mob-2a (MOB-2A) in Neurospora crassa

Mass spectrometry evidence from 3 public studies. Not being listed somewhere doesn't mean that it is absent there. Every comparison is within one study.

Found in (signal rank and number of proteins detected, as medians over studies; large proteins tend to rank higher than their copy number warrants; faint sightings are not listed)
mycelium; rank 870 of 3600 (1 study)
cultured cells; rank 960 of 3200 (2 studies, 800 to 1100)
conidia; rank 1100 of 3600 (1 study)